## Cilp – Cartilage intermediate layer protein 1, Mus musculus [Q66K08]

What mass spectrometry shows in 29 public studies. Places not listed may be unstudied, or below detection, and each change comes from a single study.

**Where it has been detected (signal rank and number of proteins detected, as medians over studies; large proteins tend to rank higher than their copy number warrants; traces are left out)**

- synovial fluid	#410 of 2000 (1 study)
- flexor digitorum brevis muscle	#400 of 1700 (1 study)
- diaphragm	#1100 of 6100 (1 study)
- extensor digitorum longus muscle	#720 of 1600 (1 study)
- tendon	#870 of 2300 (3 studies, 130 to 1200)
- soleus muscle	#1100 of 3200 (2 studies, 630 to 1600)
- muscle-tendon junction	#1400 of 3400 (1 study)
- skeletal muscle	#1400 of 3200 (7 studies, 880 to 2400)
- forepaw	#1100 of 1800 (1 study)
- blood plasma	#1200 of 1900 (2 studies, 910 to 1500)
- blood myeloid cells	#2200 of 6000 (1 study)
- heart	#2500 of 4200 (3 studies, 2300 to 3300)
- podocytes	#4200 of 7400 (1 study)
- hippocampus	#4500 of 6800 (1 study)
- neuroblastoma tumor	#5400 of 8200 (2 studies, 4000 to 6700)
- fibroblasts	#5500 of 7900 (1 study)
- visceral adipose tissue	#5800 of 8700 (1 study)

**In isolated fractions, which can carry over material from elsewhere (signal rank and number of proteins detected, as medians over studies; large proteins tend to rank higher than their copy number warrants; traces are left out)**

- tail tendon, soluble fraction	#140 of 2500 (1 study)
- tail tendon, high salt/SDS extract	#140 of 530 (1 study)
- C2C12 myotubes, culture medium	#350 of 1200 (1 study)

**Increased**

- 8 weeks high-fat diet vs 8 weeks regular chow [epididymal visceral white adipose tissue of mice]: quantified only in HFD 8 wk (n=5)
- cligosiban vs vehicle gel, both with imiquimod [back skin of adult mice]: 1.7× (n=6)

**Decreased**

- AICAR (0.5 mM, 6 h) vs untreated [conditioned serum-free medium of differentiated C2C12 myotubes]: 2.1× (n=5)
- insulin (10 nM, 6 h) vs untreated [conditioned serum-free medium of differentiated C2C12 myotubes]: 1.7× (n=5)
- imiquimod with vehicle gel vs vehicle gel only [back skin of adult mice]: 2.1× (n=6)

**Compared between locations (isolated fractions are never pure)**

- tendon vs central muscle [soleus muscle of mice, dissected into parts]: 7.2× higher (n=4)
- tendon vs muscle-tendon junction [soleus muscle of mice, dissected into parts]: 2.9× higher (n=4)